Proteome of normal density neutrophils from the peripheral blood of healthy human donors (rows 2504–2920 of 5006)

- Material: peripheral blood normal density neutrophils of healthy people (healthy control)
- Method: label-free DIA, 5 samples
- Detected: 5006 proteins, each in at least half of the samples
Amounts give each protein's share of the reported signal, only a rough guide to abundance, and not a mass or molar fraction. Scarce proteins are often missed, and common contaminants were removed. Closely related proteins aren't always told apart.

- AGO4	17 ppm
- MCM5	17 ppm
- NDUFS5	17 ppm
- HSPH1	17 ppm
- TNFAIP6	17 ppm
- POLR2C	17 ppm
- CES1	17 ppm, detected in 4 of 5
- RBCK1	17 ppm
- POFUT1	17 ppm
- UPF2	17 ppm
- SRPK1	17 ppm
- CEBPA	17 ppm
- SPAST	17 ppm
- DIABLO	17 ppm
- PRPF3	17 ppm
- DLGAP4	17 ppm
- RALBP1	17 ppm
- TRAF2	17 ppm
- DRG2	17 ppm
- JUP	17 ppm
- ERAP2	17 ppm
- LRRK1	17 ppm
- RTF1	16 ppm
- MTMR14	16 ppm
- PIGS	16 ppm
- CCZ1B/CCZ1	16 ppm
- MPG	16 ppm
- ARID1A	16 ppm
- PEAK3	16 ppm
- ATE1	16 ppm
- ACOT2	16 ppm
- TCEA1	16 ppm
- NDUFA4	16 ppm
- UMPS	16 ppm
- RAVER1	16 ppm
- EHHADH	16 ppm
- LITAF	16 ppm
- PTMA	16 ppm
- MTPN	16 ppm
- MAPRE2	16 ppm
- BLOC1S1	16 ppm
- NAA16	16 ppm
- TM6SF1	16 ppm
- TMEM167A	16 ppm
- HACD3	16 ppm
- ADAP1	16 ppm
- SART1	16 ppm
- SMC4	16 ppm
- LSS	16 ppm
- GSK3A	16 ppm
- NRBF2	16 ppm
- EIF2B5	16 ppm
- CNTRL	16 ppm
- NBN	16 ppm
- NDC1	16 ppm
- RBBP9	16 ppm
- ELP1	16 ppm
- TFG	16 ppm
- TWF1	16 ppm
- LACTB2	16 ppm
- HGSNAT	16 ppm
- EIF3K	16 ppm
- WDR91	16 ppm
- COPS5	16 ppm
- IMPA2	16 ppm
- DDI2	16 ppm
- SLMAP	16 ppm
- CALU	16 ppm
- CSNK2B	16 ppm
- PEX11B	16 ppm
- SEC24B	16 ppm
- WWP2	16 ppm
- CLPB	16 ppm
- PTP4A2	16 ppm
- TACC3	16 ppm
- STOML2	16 ppm
- MTDH	16 ppm
- DDAH2	16 ppm
- SYMPK	16 ppm
- PPP1R9B	16 ppm
- C2CD5	16 ppm
- CRYZ	16 ppm
- CREB1	16 ppm
- STK17B	16 ppm
- NAA10	16 ppm
- TTPAL	16 ppm
- GCHFR	16 ppm
- LCMT1	16 ppm
- SIRT5	16 ppm
- AFG3L2	16 ppm
- GNPAT	16 ppm
- CORO2A	16 ppm
- GHDC	16 ppm
- A1BG	16 ppm
- UBL5	16 ppm
- ACAD8	15 ppm
- TBC1D10B	15 ppm
- TERF2IP	15 ppm
- NCAPH	15 ppm
- XRCC4	15 ppm
- NRF1	15 ppm
- RNF13	15 ppm
- NHP2	15 ppm
- HLA-F	15 ppm
- CPOX	15 ppm
- DERL1	15 ppm
- C11orf68	15 ppm
- GALE	15 ppm
- REPS2	15 ppm
- EEF1E1	15 ppm
- NT5C3A	15 ppm
- FUCA2	15 ppm
- POGZ	15 ppm
- HMGN4	15 ppm
- SEH1L	15 ppm
- CLASP1	15 ppm
- LETM1	15 ppm
- TRADD	15 ppm
- NPL	15 ppm
- TECPR1	15 ppm
- MPI	15 ppm
- SNX18	15 ppm
- SEL1L	15 ppm
- CFD	15 ppm
- PIN1	15 ppm
- NAGA	15 ppm
- SRGAP2	15 ppm
- GOLGA2	15 ppm
- VPS26C	15 ppm
- FCGRT	15 ppm
- RABEP1	15 ppm
- CTNNBL1	15 ppm
- PTDSS1	15 ppm
- GGPS1	15 ppm
- HINT3	15 ppm
- DENND2D	15 ppm
- TM9SF4	15 ppm
- BUD31	15 ppm
- PAIP1	15 ppm
- B4GALT1	15 ppm
- FADD	15 ppm
- BNIP2	15 ppm
- CDS2	15 ppm
- MSH3	15 ppm
- ARHGAP12	15 ppm
- GSK3B	15 ppm
- RBBP5	15 ppm
- PCIF1	15 ppm
- THUMPD1	15 ppm
- DHX16	15 ppm
- RFC4	15 ppm
- MCMBP	15 ppm
- BORCS6	15 ppm
- SPPL2A	15 ppm
- GGACT	15 ppm
- PABPC4	15 ppm
- CHTOP	15 ppm
- PDPR	15 ppm
- CD37	15 ppm
- PRDX4	15 ppm
- PPP4R1	15 ppm
- LEMD2	15 ppm
- CTCF	15 ppm
- WDR77	15 ppm
- GALNT7	15 ppm
- ABHD5	14 ppm
- CYRIA	14 ppm
- ATP5IF1	14 ppm
- LEMD3	14 ppm
- P2RX1	14 ppm
- TM9SF3	14 ppm
- TBC1D24	14 ppm
- PAAF1	14 ppm
- NDOR1	14 ppm
- PDZD8	14 ppm
- TBL1X	14 ppm
- PCNP	14 ppm
- SLC12A9	14 ppm
- BRCC3	14 ppm
- CARS2	14 ppm
- PPP1R12C	14 ppm
- NUP43	14 ppm
- UGCG	14 ppm
- FBXO22	14 ppm
- BPTF	14 ppm
- WIPI1	14 ppm
- TRAPPC12	14 ppm
- PPWD1	14 ppm
- IGBP1	14 ppm
- CYB5B	14 ppm
- BAG1	14 ppm
- BIRC6	14 ppm
- CPQ	14 ppm
- MTHFS	14 ppm
- ARFGEF2	14 ppm
- SVIP	14 ppm
- CEBPE	14 ppm
- RANBP3	14 ppm
- NFAM1	14 ppm
- TRIM22	14 ppm
- RBM15	14 ppm
- SEC61B	14 ppm
- ADRM1	14 ppm
- CPSF3	14 ppm
- MAP3K5	14 ppm
- CD33	14 ppm
- PATL1	14 ppm
- SPTLC1	14 ppm
- BCLAF1	14 ppm
- IFT25	14 ppm
- PPP4R2	14 ppm
- PHPT1	14 ppm
- SNRPA	14 ppm
- CDC73	14 ppm
- TNIP2	14 ppm
- GAS7	14 ppm
- NUP188	14 ppm
- TBCD	14 ppm
- ACOT11	14 ppm
- FMR1	14 ppm
- QKI	14 ppm
- ZW10	14 ppm
- CFB	14 ppm
- C7orf25	14 ppm
- DYNLL1	14 ppm
- ATP5MK	14 ppm
- NDUFV2	14 ppm
- GALK2	14 ppm
- UEVLD	14 ppm
- IK	14 ppm
- RPL38	14 ppm
- SLC25A1	14 ppm
- SPTLC2	14 ppm
- KIF13B	14 ppm
- STAM	14 ppm
- DCAF7	14 ppm
- POLD1	14 ppm
- NUDCD1	14 ppm
- RPS29	14 ppm
- SLC12A6	14 ppm
- SNF8	14 ppm
- NFS1	13 ppm
- DTX3L	13 ppm
- TMED8	13 ppm
- HELZ2	13 ppm
- ACYP1	13 ppm
- CFH	13 ppm
- THOC6	13 ppm
- FAM91A1	13 ppm
- MAP7D1	13 ppm
- PTPN9	13 ppm
- COPS7B	13 ppm
- PHOSPHO1	13 ppm
- WAPL	13 ppm
- P2RX4	13 ppm
- IWS1	13 ppm
- CPSF2	13 ppm
- MYLK	13 ppm
- MACROH2A2	13 ppm
- UBAP2L	13 ppm
- UBE3A	13 ppm
- SHC1	13 ppm
- PIP4K2C	13 ppm
- TRIM5	13 ppm
- PPM1H	13 ppm
- ARMH3	13 ppm
- GUK1	13 ppm
- CLEC4A	13 ppm
- PHGDH	13 ppm
- TIA1	13 ppm
- PITRM1	13 ppm
- STAMBP	13 ppm
- PFKFB3	13 ppm
- SEC24D	13 ppm
- PNPO	13 ppm
- PPIG	13 ppm
- TMED3	13 ppm
- TBCK	13 ppm
- TARM1	13 ppm
- WDR7	13 ppm
- SHMT2	13 ppm
- FCGR1A	13 ppm
- USP25	13 ppm
- NHSL2	13 ppm
- ZC3H15	13 ppm
- KTN1	13 ppm
- MAX	13 ppm
- CWF19L1	13 ppm
- TRAPPC13	13 ppm
- PYM1	13 ppm
- OTULIN	13 ppm
- NDUFB9	13 ppm
- CTDP1	13 ppm
- CD300A	13 ppm
- ATG5	13 ppm
- RABGEF1	13 ppm
- TRAF6	13 ppm
- IL17RA	13 ppm
- DEFA3	13 ppm
- PANK4	13 ppm
- GGT1	13 ppm
- CSTF3	13 ppm
- POGLUT3	13 ppm
- PPM1G	13 ppm
- SP110	13 ppm
- SGTA	13 ppm
- PLA2G4A	13 ppm
- POLB	13 ppm
- ATP9A	13 ppm
- LSM7	13 ppm
- METAP2	13 ppm
- ECI1	13 ppm
- FAF2	13 ppm
- CSF2RA	13 ppm
- RPA3	13 ppm
- CNOT10	13 ppm
- MTMR9	13 ppm
- TIAL1	13 ppm
- PHYKPL	12 ppm
- MAFG	12 ppm
- CARD6	12 ppm
- PPP6R2	12 ppm
- RFT1	12 ppm
- CCPG1	12 ppm
- UBE4B	12 ppm
- SYVN1	12 ppm
- AVL9	12 ppm
- PPIH	12 ppm
- NPTN	12 ppm
- GOLGB1	12 ppm
- PCBD2	12 ppm
- HIF1AN	12 ppm
- SCARB2	12 ppm
- MINDY1	12 ppm
- RUSF1	12 ppm
- PCYT2	12 ppm
- ACOX3	12 ppm
- EFR3A	12 ppm
- HTRA2	12 ppm
- CRNKL1	12 ppm
- UBR2	12 ppm
- MAP4K2	12 ppm
- TUBGCP2	12 ppm
- PTER	12 ppm
- GRAMD4	12 ppm
- UBE2R2	12 ppm
- PLAU	12 ppm
- SCAF4	12 ppm
- ERH	12 ppm
- C4A	12 ppm
- CIAO2A	12 ppm
- UQCR10	12 ppm
- GPR84	12 ppm
- EXOSC2	12 ppm
- ICAM1	12 ppm
- SMPD4	12 ppm
- NDUFA8	12 ppm
- MIOS	12 ppm
- LIMK2	12 ppm
- MCCC1	12 ppm
- HSPA2	12 ppm
- PPAT	12 ppm
- GTF3C1	12 ppm
- TBCC	12 ppm
- ATAD2B	12 ppm
- ALG2	12 ppm
- SNX11	12 ppm
- PTEN	12 ppm
- MCM10	12 ppm
- UBXN6	12 ppm
- SMARCB1	12 ppm
- S1PR4	12 ppm
- CSNK1A1	12 ppm
- SRRM2	12 ppm
- VSTM1	12 ppm
- ARL6IP6	12 ppm
- SAMSN1	12 ppm
- ARB2A	12 ppm
- METTL9	12 ppm
- NDUFB5	12 ppm
- DYNLT1	12 ppm
- PELO	12 ppm
- PDXP	12 ppm
- MOB2	12 ppm
- STRN3	12 ppm
- SQSTM1	12 ppm
- CCS	12 ppm
- XPO4	12 ppm
- LYPLA2	12 ppm
- VTI1B	12 ppm
- PAN3	12 ppm
- HIBADH	12 ppm
- ATG4B	12 ppm
- PSME3	12 ppm
- PLBD2	12 ppm
- PAG1	12 ppm
- EED	11 ppm
- NCAPG	11 ppm
- MYO1E	11 ppm
- PHF5A	11 ppm
- AKT2	11 ppm
- DCTN6	11 ppm
- TOMM70	11 ppm
- EGLN1	11 ppm
- ENOSF1	11 ppm
- EPPK1	11 ppm
- RPE	11 ppm
- PPP1R8	11 ppm
- CD300LF	11 ppm
- BECN1	11 ppm
- ARL11	11 ppm
- PPIL3	11 ppm
- LRRC40	11 ppm
- VIPAS39	11 ppm
- AOAH	11 ppm
- EMC7	11 ppm
- DLG1	11 ppm